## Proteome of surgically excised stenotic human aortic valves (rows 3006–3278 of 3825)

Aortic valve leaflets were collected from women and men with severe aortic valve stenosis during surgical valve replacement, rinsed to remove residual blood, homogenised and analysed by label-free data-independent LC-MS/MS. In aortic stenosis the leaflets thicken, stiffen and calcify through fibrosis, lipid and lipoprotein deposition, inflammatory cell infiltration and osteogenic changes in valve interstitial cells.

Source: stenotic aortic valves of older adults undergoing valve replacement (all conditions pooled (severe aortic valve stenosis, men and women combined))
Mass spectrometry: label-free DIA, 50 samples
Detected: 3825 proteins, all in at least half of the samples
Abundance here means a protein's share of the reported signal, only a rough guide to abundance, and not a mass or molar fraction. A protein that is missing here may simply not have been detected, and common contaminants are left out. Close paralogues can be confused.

3006. PACS1 Phosphofurin acidic cluster sorting protein 1 [6 ppm]
3007. OSBPL9 Oxysterol-binding protein-related protein 9 [6 ppm]
3008. IGHV6-1 Immunoglobulin heavy variable 6-1 [6 ppm]
3009. HSPB8 Heat shock protein beta-8 [6 ppm]
3010. MX2 Interferon-induced GTP-binding protein Mx2 [6 ppm]
3011. LY75 Lymphocyte antigen 75 [5.9 ppm]
3012. SHC1 SHC-transforming protein 1 [5.9 ppm]
3013. TCP11L1 T-complex protein 11-like protein 1 [5.9 ppm]
3014. COPS7A COP9 signalosome complex subunit 7a [5.9 ppm]
3015. NAA11/NAA10 N-alpha-acetyltransferase 11 [5.9 ppm]
3016. FNBP1 Formin-binding protein 1 [5.9 ppm]
3017. IDH3B Isocitrate dehydrogenase [NAD] subunit beta, mitochondrial [5.9 ppm]
3018. SAA2 Serum amyloid A-2 protein [5.9 ppm]
3019. WASL Actin nucleation-promoting factor WASL [5.9 ppm]
3020. ABRACL Costars family protein ABRACL [5.9 ppm]
3021. GIT2 ARF GTPase-activating protein GIT2 [5.9 ppm]
3022. ERMP1 Endoplasmic reticulum metallopeptidase 1 [5.9 ppm]
3023. COBLL1 Cordon-bleu protein-like 1 [5.9 ppm]
3024. CSE1L Exportin-2 [5.8 ppm]
3025. TXNRD2 Thioredoxin reductase 2, mitochondrial [5.8 ppm]
3026. TMEM30A Cell cycle control protein 50A [5.8 ppm]
3027. PIP4P1 Type 1 phosphatidylinositol 4,5-bisphosphate 4-phosphatase [5.8 ppm]
3028. SEC16A Protein transport protein Sec16A [5.8 ppm]
3029. ACOT13 Acyl-coenzyme A thioesterase 13 [5.8 ppm]
3030. SRSF2 Serine/arginine-rich splicing factor 2 [5.8 ppm]
3031. ABCC1 Multidrug resistance-associated protein 1 [5.8 ppm]
3032. SLC35B2 Adenosine 3'-phospho 5'-phosphosulfate transporter 1 [5.8 ppm]
3033. SIRT5 NAD-dependent protein deacylase sirtuin-5, mitochondrial [5.8 ppm]
3034. ACAD8 Isobutyryl-CoA dehydrogenase, mitochondrial [5.8 ppm]
3035. CIAO2A Cytosolic iron-sulfur assembly component 2A [5.8 ppm]
3036. SPP1 Osteopontin [5.8 ppm]
3037. DNAJC13 DnaJ homolog subfamily C member 13 [5.8 ppm]
3038. DCAKD Dephospho-CoA kinase domain-containing protein [5.8 ppm]
3039. ARHGEF2 Rho guanine nucleotide exchange factor 2 [5.7 ppm]
3040. WDR44 WD repeat-containing protein 44 [5.7 ppm]
3041. CSTF2/CSTF2T Cleavage stimulation factor subunit 2 [5.7 ppm]
3042. TOMM40 Mitochondrial import receptor subunit TOM40 homolog [5.7 ppm]
3043. IRF2BP2 Interferon regulatory factor 2-binding protein 2 [5.7 ppm]
3044. IGHV1-8 Immunoglobulin heavy variable 1-8 [5.7 ppm]
3045. SLC29A1 Equilibrative nucleoside transporter 1 [5.7 ppm]
3046. PRKAB2 5'-AMP-activated protein kinase subunit beta-2 [5.7 ppm]
3047. KIRREL1 Kin of IRRE-like protein 1 [5.7 ppm]
3048. MICAL1 [F-actin]-monooxygenase MICAL1 [5.7 ppm]
3049. FAM120A Constitutive coactivator of PPAR-gamma-like protein 1 [5.7 ppm]
3050. PPP3CB Serine/threonine-protein phosphatase 2B catalytic subunit beta isoform [5.7 ppm]
3051. RAB22A Ras-related protein Rab-22A [5.7 ppm]
3052. TNFRSF6B Tumor necrosis factor receptor superfamily member 6B [5.7 ppm]
3053. PTGS1 Prostaglandin G/H synthase 1 [5.7 ppm]
3054. MAPK9 Mitogen-activated protein kinase 9 [5.7 ppm]
3055. IFIT5 Interferon-induced protein with tetratricopeptide repeats 5 [5.7 ppm]
3056. AP3D1 AP-3 complex subunit delta-1 [5.6 ppm]
3057. PFDN4 Prefoldin subunit 4 [5.6 ppm]
3058. MAGED2 Melanoma-associated antigen D2 [5.6 ppm]
3059. LAGE3 EKC/KEOPS complex subunit LAGE3 [5.6 ppm]
3060. VTI1B Vesicle transport through interaction with t-SNAREs homolog 1B [5.6 ppm]
3061. GON7 EKC/KEOPS complex subunit GON7 [5.6 ppm]
3062. OLFM1 Noelin [5.6 ppm]
3063. GOLM1 Golgi membrane protein 1 [5.6 ppm]
3064. MOCS3 Adenylyltransferase and sulfurtransferase MOCS3 [5.6 ppm]
3065. PI4K2A Phosphatidylinositol 4-kinase type 2-alpha [5.6 ppm]
3066. TGS1 Trimethylguanosine synthase [5.6 ppm]
3067. TRNT1 CCA tRNA nucleotidyltransferase 1, mitochondrial [5.6 ppm]
3068. SLAIN2 SLAIN motif-containing protein 2 [5.6 ppm]
3069. RNF14 E3 ubiquitin-protein ligase RNF14 [5.6 ppm]
3070. VNN1 Pantetheinase [5.6 ppm]
3071. MCRIP1 Mapk-regulated corepressor-interacting protein 1 [5.6 ppm]
3072. TBC1D5 TBC1 domain family member 5 [5.6 ppm]
3073. NIPSNAP3A Protein NipSnap homolog 3A [5.6 ppm]
3074. NUP54 Nucleoporin p54 [5.6 ppm]
3075. DCLK1 Serine/threonine-protein kinase DCLK1 [5.6 ppm]
3076. BRCC3 Lys-63-specific deubiquitinase BRCC36 [5.5 ppm]
3077. YES1 Tyrosine-protein kinase Yes [5.5 ppm]
3078. DYNLL2 Dynein light chain 2, cytoplasmic [5.5 ppm]
3079. PNPT1 Polyribonucleotide nucleotidyltransferase 1, mitochondrial [5.5 ppm]
3080. SEC14L2 SEC14-like protein 2 [5.5 ppm]
3081. APBB1IP Amyloid beta A4 precursor protein-binding family B member 1-interacting protein [5.5 ppm]
3082. STK24 Serine/threonine-protein kinase 24 [5.5 ppm]
3083. NDUFS2 NADH dehydrogenase [ubiquinone] iron-sulfur protein 2, mitochondrial [5.5 ppm]
3084. RILPL1 RILP-like protein 1 [5.5 ppm]
3085. ASAP2 Arf-GAP with SH3 domain, ANK repeat and PH domain-containing protein 2 [5.5 ppm]
3086. XRN2 5'-3' exoribonuclease 2 [5.5 ppm]
3087. SPRYD4 SPRY domain-containing protein 4 [5.5 ppm]
3088. PCYOX1L Prenylcysteine oxidase 1-like [5.5 ppm]
3089. MYCBP c-Myc-binding protein [5.5 ppm]
3090. XPOT Exportin-T [5.5 ppm]
3091. WNT9A Protein Wnt-9a [5.5 ppm]
3092. RHEB GTP-binding protein Rheb [5.5 ppm]
3093. BZW1 eIF5-mimic protein 2 [5.5 ppm]
3094. MAN2A1 Alpha-mannosidase 2 [5.4 ppm]
3095. SMC1A Structural maintenance of chromosomes protein 1A [5.4 ppm]
3096. CHAMP1 Chromosome alignment-maintaining phosphoprotein 1 [5.4 ppm]
3097. KPNA3 Importin subunit alpha-4 [5.4 ppm]
3098. RDH14 Retinol dehydrogenase 14 [5.4 ppm]
3099. WDR82 WD repeat-containing protein 82 [5.4 ppm]
3100. EIF3M Eukaryotic translation initiation factor 3 subunit M [5.4 ppm]
3101. RTN1 Reticulon-1 [5.4 ppm]
3102. CLIP1 CAP-Gly domain-containing linker protein 1 [5.4 ppm]
3103. COMMD4 COMM domain-containing protein 4 [5.4 ppm]
3104. NGFR Tumor necrosis factor receptor superfamily member 16 [5.3 ppm]
3105. SDC4 Syndecan-4 [5.3 ppm]
3106. SYNE1 Nesprin-1 [5.3 ppm]
3107. FKBP15 FK506-binding protein 15 [5.3 ppm]
3108. TRAPPC3 Trafficking protein particle complex subunit 3 [5.3 ppm]
3109. HIKESHI Protein Hikeshi [5.3 ppm]
3110. TMEM63A Mechanosensitive cation channel TMEM63A [5.3 ppm]
3111. CETN2 Centrin-2 [5.3 ppm]
3112. CPNE2 Copine-2 [5.3 ppm]
3113. MEAK7 MTOR-associated protein MEAK7 [5.3 ppm]
3114. DPM1 Dolichol-phosphate mannosyltransferase subunit 1 [5.2 ppm]
3115. ABRAXAS2 BRISC complex subunit Abraxas 2 [5.2 ppm]
3116. PLAUR Urokinase plasminogen activator surface receptor [5.2 ppm]
3117. LEP Leptin [5.2 ppm]
3118. SYK Tyrosine-protein kinase SYK [5.2 ppm]
3119. SIPA1 Signal-induced proliferation-associated protein 1 [5.2 ppm]
3120. CBX1 Chromobox protein homolog 1 [5.2 ppm]
3121. HMOX1 Heme oxygenase 1 [5.2 ppm]
3122. CCDC6 Coiled-coil domain-containing protein 6 [5.2 ppm]
3123. LRSAM1 E3 ubiquitin-protein ligase LRSAM1 [5.2 ppm]
3124. LDB3 LIM domain-binding protein 3 [5.2 ppm]
3125. NHERF2 Na(+)/H(+) exchange regulatory cofactor NHE-RF2 [5.2 ppm]
3126. NCKIPSD NCK-interacting protein with SH3 domain [5.2 ppm]
3127. ABCF1 ATP-binding cassette sub-family F member 1 [5.2 ppm]
3128. C8orf82 UPF0598 protein C8orf82 [5.2 ppm]
3129. ACE Angiotensin-converting enzyme [5.2 ppm]
3130. GGPS1 Geranylgeranyl pyrophosphate synthase [5.1 ppm]
3131. PRUNE1 Exopolyphosphatase PRUNE1 [5.1 ppm]
3132. BAG1 BAG family molecular chaperone regulator 1 [5.1 ppm]
3133. FRMD8 FERM domain-containing protein 8 [5.1 ppm]
3134. EXOC5 Exocyst complex component 5 [5.1 ppm]
3135. WNT5B/WNT5A Protein Wnt-5b [5.1 ppm]
3136. STS Steryl-sulfatase [5.1 ppm]
3137. PI16 Peptidase inhibitor 16 [5.1 ppm]
3138. MEMO1 Protein MEMO1 [5.1 ppm]
3139. IL6ST Interleukin-6 receptor subunit beta [5 ppm]
3140. BCL2L13 Bcl-2-like protein 13 [5 ppm]
3141. RAP2A Ras-related protein Rap-2a [5 ppm]
3142. RANBP3 Ran-binding protein 3 [5 ppm]
3143. GLTP Glycolipid transfer protein [5 ppm]
3144. EMC8 ER membrane protein complex subunit 8 [5 ppm]
3145. JUP Junction plakoglobin [5 ppm]
3146. BICD2 Protein bicaudal D homolog 2 [5 ppm]
3147. DMD Dystrophin [5 ppm]
3148. CHMP1A Charged multivesicular body protein 1a [5 ppm]
3149. ICOSLG ICOS ligand [5 ppm]
3150. ISCU Iron-sulfur cluster assembly enzyme ISCU [5 ppm]
3151. MROH1 Maestro heat-like repeat-containing protein family member 1 [5 ppm]
3152. CHKB Choline/ethanolamine kinase [5 ppm]
3153. PRXL2B Prostamide/prostaglandin F synthase [5 ppm]
3154. PSPH Phosphoserine phosphatase [5 ppm]
3155. EXOC4 Exocyst complex component 4 [5 ppm]
3156. EFNB1 Ephrin-B1 [5 ppm]
3157. CLSTN1 Calsyntenin-1 [5 ppm]
3158. EIF4EBP1 Eukaryotic translation initiation factor 4E-binding protein 1 [4.9 ppm]
3159. SMOC2 SPARC-related modular calcium-binding protein 2 [4.9 ppm]
3160. NFU1 NFU1 iron-sulfur cluster scaffold homolog, mitochondrial [4.9 ppm]
3161. LONP1 Lon protease homolog, mitochondrial [4.9 ppm]
3162. HDAC6 Protein deacetylase HDAC6 [4.9 ppm]
3163. PLBD1 Phospholipase B-like 1 [4.9 ppm]
3164. SF3B4 Splicing factor 3B subunit 4 [4.9 ppm]
3165. UFSP2 Ufm1-specific protease 2 [4.9 ppm]
3166. ARMT1 Damage-control phosphatase ARMT1 [4.9 ppm]
3167. PPP4C Serine/threonine-protein phosphatase 4 catalytic subunit [4.9 ppm]
3168. CD84 SLAM family member 5 [4.8 ppm]
3169. OSGEP tRNA N6-adenosine threonylcarbamoyltransferase [4.8 ppm]
3170. DRG1 Developmentally-regulated GTP-binding protein 1 [4.8 ppm]
3171. S100A1 Protein S100-A1 [4.8 ppm]
3172. BMP2K BMP-2-inducible protein kinase [4.8 ppm]
3173. CTIF CBP80/20-dependent translation initiation factor [4.8 ppm]
3174. SUN1 SUN domain-containing protein 1 [4.8 ppm]
3175. TMEM87A Transmembrane protein 87A [4.8 ppm]
3176. TUBB4A Tubulin beta-4A chain [4.8 ppm]
3177. GPC6 Glypican-6 [4.8 ppm]
3178. HLA-E HLA class I histocompatibility antigen, alpha chain E [4.8 ppm]
3179. CALHM2 Calcium homeostasis modulator protein 2 [4.8 ppm]
3180. HDDC2 5'-deoxynucleotidase HDDC2 [4.8 ppm]
3181. HMBS Porphobilinogen deaminase [4.8 ppm]
3182. LECT2 Leukocyte cell-derived chemotaxin-2 [4.8 ppm]
3183. GPD1 Glycerol-3-phosphate dehydrogenase [NAD(+)], cytoplasmic [4.8 ppm]
3184. PPP2R2C/PPP2R2D/PPP2R2A/… Serine/threonine-protein phosphatase 2A 55 kDa regulatory subunit B gamma isoform [4.8 ppm]
3185. NEK7 Serine/threonine-protein kinase Nek7 [4.8 ppm]
3186. ERLEC1 Endoplasmic reticulum lectin 1 [4.7 ppm]
3187. CRTAP Cartilage-associated protein [4.7 ppm]
3188. ERC1 ELKS/Rab6-interacting/CAST family member 1 [4.7 ppm]
3189. RAB12 Ras-related protein Rab-12 [4.7 ppm]
3190. PAPLN Papilin [4.7 ppm]
3191. ROCK1 Rho-associated protein kinase 1 [4.7 ppm]
3192. NTAN1 Protein N-terminal asparagine amidohydrolase [4.7 ppm]
3193. NUCKS1 Nuclear ubiquitous casein and cyclin-dependent kinase substrate 1 [4.7 ppm]
3194. ASPSCR1 Tether containing UBX domain for GLUT4 [4.7 ppm]
3195. ARHGEF7 Rho guanine nucleotide exchange factor 7 [4.7 ppm]
3196. ADA Adenosine deaminase [4.7 ppm]
3197. MCEE Methylmalonyl-CoA epimerase, mitochondrial [4.7 ppm]
3198. NOTCH2 Neurogenic locus notch homolog protein 2 [4.7 ppm]
3199. SLC12A9 Solute carrier family 12 member 9 [4.7 ppm]
3200. METAP2 Methionine aminopeptidase 2 [4.7 ppm]
3201. CD163L1 Scavenger receptor cysteine-rich type 1 protein M160 [4.7 ppm]
3202. PIGK GPI-anchor transamidase [4.7 ppm]
3203. NTPCR Cancer-related nucleoside-triphosphatase [4.7 ppm]
3204. METTL26 Methyltransferase-like 26 [4.7 ppm]
3205. FNDC3A Fibronectin type-III domain-containing protein 3A [4.7 ppm]
3206. TMED3 Transmembrane emp24 domain-containing protein 3 [4.7 ppm]
3207. TRADD Tumor necrosis factor receptor type 1-associated DEATH domain protein [4.7 ppm]
3208. POLR2B DNA-directed RNA polymerase II subunit RPB2 [4.6 ppm]
3209. EIF5B Eukaryotic translation initiation factor 5B [4.6 ppm]
3210. SAP18 Histone deacetylase complex subunit SAP18 [4.6 ppm]
3211. MMRN1 Multimerin-1 [4.6 ppm]
3212. PLCG1 1-phosphatidylinositol 4,5-bisphosphate phosphodiesterase gamma-1 [4.6 ppm]
3213. EML4 Echinoderm microtubule-associated protein-like 4 [4.6 ppm]
3214. FMNL3 Formin-like protein 3 [4.6 ppm]
3215. CKAP5 Cytoskeleton-associated protein 5 [4.6 ppm]
3216. SPATS2L SPATS2-like protein [4.6 ppm]
3217. LSM1 U6 snRNA-associated Sm-like protein LSm1 [4.6 ppm]
3218. BCKDHB 2-oxoisovalerate dehydrogenase subunit beta, mitochondrial [4.6 ppm]
3219. NTM Neurotrimin [4.6 ppm]
3220. EPHA2 Ephrin type-A receptor 2 [4.6 ppm]
3221. ACP5 Tartrate-resistant acid phosphatase type 5 [4.6 ppm]
3222. SLC30A1 Proton-coupled zinc antiporter SLC30A1 [4.6 ppm]
3223. ALOX5 Polyunsaturated fatty acid 5-lipoxygenase [4.6 ppm]
3224. STX6 Syntaxin-6 [4.6 ppm]
3225. C17orf58 UPF0450 protein C17orf58 [4.6 ppm]
3226. WNT2B Protein Wnt-2b [4.6 ppm]
3227. IFIT1 Antiviral innate immune response effector IFIT1 [4.6 ppm]
3228. OPA1 Dynamin-like GTPase OPA1, mitochondrial [4.6 ppm]
3229. LCMT1 Leucine carboxyl methyltransferase 1 [4.5 ppm]
3230. ANP32E Acidic leucine-rich nuclear phosphoprotein 32 family member E [4.5 ppm]
3231. WASHC4 WASH complex subunit 4 [4.5 ppm]
3232. SDF2 Stromal cell-derived factor 2 [4.5 ppm]
3233. EGFL7 Epidermal growth factor-like protein 7 [4.5 ppm]
3234. EFR3A Protein EFR3 homolog A [4.5 ppm]
3235. SLIT2 Slit homolog 2 protein [4.5 ppm]
3236. IGKV1D-12/IGKV1-12 Immunoglobulin kappa variable 1D-12 [4.5 ppm]
3237. ITGA2B Integrin alpha-IIb [4.5 ppm]
3238. GPHN Gephyrin [4.5 ppm]
3239. LRRC40 Leucine-rich repeat-containing protein 40 [4.5 ppm]
3240. MICALL2 MICAL-like protein 2 [4.5 ppm]
3241. CRISP3 Cysteine-rich secretory protein 3 [4.5 ppm]
3242. ARL2BP ADP-ribosylation factor-like protein 2-binding protein [4.5 ppm]
3243. EPS8L2 Epidermal growth factor receptor kinase substrate 8-like protein 2 [4.5 ppm]
3244. UBE2L6 Ubiquitin/ISG15-conjugating enzyme E2 L6 [4.5 ppm]
3245. EDC4 Enhancer of mRNA-decapping protein 4 [4.4 ppm]
3246. LANCL2 LanC-like protein 2 [4.4 ppm]
3247. LGALSL Galectin-related protein [4.4 ppm]
3248. RANBP2 E3 SUMO-protein ligase RanBP2 [4.4 ppm]
3249. CRAT Carnitine O-acetyltransferase [4.4 ppm]
3250. UBFD1 Ubiquitin domain-containing protein UBFD1 [4.4 ppm]
3251. TBL2 Transducin beta-like protein 2 [4.4 ppm]
3252. UBQLN4 Ubiquilin-4 [4.4 ppm]
3253. IGFBP1 Insulin-like growth factor-binding protein 1 [4.4 ppm]
3254. SEC24A Protein transport protein Sec24A [4.4 ppm]
3255. PIGR Polymeric immunoglobulin receptor [4.4 ppm]
3256. DDR2 Discoidin domain-containing receptor 2 [4.4 ppm]
3257. THRAP3 Thyroid hormone receptor-associated protein 3 [4.4 ppm]
3258. AASS Alpha-aminoadipic semialdehyde synthase, mitochondrial [4.4 ppm]
3259. ARRB2 Beta-arrestin-2 [4.4 ppm]
3260. PRPSAP1 Phosphoribosyl pyrophosphate synthase-associated protein 1 [4.3 ppm]
3261. MIA3 Transport and Golgi organization protein 1 homolog [4.3 ppm]
3262. IGLV4-69 Immunoglobulin lambda variable 4-69 [4.3 ppm]
3263. SMARCC2 SWI/SNF complex subunit SMARCC2 [4.3 ppm]
3264. CTSH Pro-cathepsin H [4.3 ppm]
3265. SUMO2 Small ubiquitin-related modifier 2 [4.3 ppm]
3266. AARS2 Alanine--tRNA ligase, mitochondrial [4.3 ppm]
3267. ADAM9 Disintegrin and metalloproteinase domain-containing protein 9 [4.3 ppm]
3268. AARSD1 Alanyl-tRNA editing protein Aarsd1 [4.3 ppm]
3269. CTBS Di-N-acetylchitobiase [4.3 ppm]
3270. FHIT Bis(5'-adenosyl)-triphosphatase [4.3 ppm]
3271. MYD88 Myeloid differentiation primary response protein MyD88 [4.3 ppm]
3272. CIAO2B Cytosolic iron-sulfur assembly component 2B [4.3 ppm]
3273. FAT4 Protocadherin Fat 4 [4.3 ppm]
3274. KIAA2013 Uncharacterized protein KIAA2013 [4.3 ppm]
3275. FGFBP2 Fibroblast growth factor-binding protein 2 [4.3 ppm]
3276. MEGF6 Multiple epidermal growth factor-like domains protein 6 [4.3 ppm]
3277. EXOC7 Exocyst complex component 7 [4.3 ppm]
3278. SCYL2 SCY1-like protein 2 [4.3 ppm]